# FTN_1269 (Uncharacterized protein) in Francisella tularensis [A0Q7D5]

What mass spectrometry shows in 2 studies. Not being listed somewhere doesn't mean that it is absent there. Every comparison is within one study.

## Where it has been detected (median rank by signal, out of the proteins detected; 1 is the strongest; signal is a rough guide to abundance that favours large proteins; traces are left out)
• cultured cells; rank 850 of 1300 (1 study)

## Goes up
• lpxD1 null mutant vs wild type, both at 18 °C [membrane-enriched fraction of Francisella tularensis subsp. novicida U112 cultures]: 1.9x (n=3)
• lpxD1 null mutant vs wild type, both at 21 °C [membrane-enriched fraction of Francisella tularensis subsp. novicida U112 cultures]: 1.7x (n=3)
• lpxD1 null mutant vs wild type, both at 25 °C [membrane-enriched fraction of Francisella tularensis subsp. novicida U112 cultures]: 2x (n=3)
• lpxL null mutant vs wild type, both at 21 °C [membrane-enriched fraction of Francisella tularensis subsp. novicida U112 cultures]: 1.6x (n=3)